Title: Caenorhabditis elegans aagr-1 P-type domain-containing protein

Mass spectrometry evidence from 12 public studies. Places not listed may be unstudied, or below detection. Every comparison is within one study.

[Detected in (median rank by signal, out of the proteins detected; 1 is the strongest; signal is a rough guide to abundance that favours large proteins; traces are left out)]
  young adult [rank 1600 of 5200 (2 studies, 1100 to 2200)]
  whole body [rank 2100 of 5100 (3 studies, 1600 to 3300)]
  intestine [rank 1500 of 2100 (1 study)]
  whole animal [rank 3000 of 4300 (3 studies, 840 to 3500)]
  whole organism [rank 3300 of 5200 (2 studies, 3000 to 3600)]

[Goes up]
  insoluble protein aggregates from Caenorhabditis elegans | day 6 vs day 0, wild type | 3.4× (n=3)
  whole adult Caenorhabditis elegans worms fed E. coli HT115 | tif-1A RNAi vs control RNAi at adult day 12 | 2.1× (n=5)
  whole wild-type Caenorhabditis elegans worms grown on E. coli | metformin (100 mM) vs untreated, in wild-type worms | 1.7× (n=3)

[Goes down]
  whole Caenorhabditis elegans worms | ufd-3 mutant vs wild type | 2.2× (n=3)
  whole adult C. elegans worms | day 15 vs day 1 of adulthood, wild type | 2.3× (n=4)
  whole adult Caenorhabditis elegans worms fed E. coli HT115 | adult day 12 vs adult day 2, both control RNAi | 2.3× (n=5)
  young adult Caenorhabditis elegans worms | vhl-1(ok161) mutant vs wild type | 12× (n=3)

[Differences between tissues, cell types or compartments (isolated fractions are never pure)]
  Caenorhabditis elegans | gonad vs intestine, tissue pooled from five worms | quantified only in intestine, 5 worms (n=4)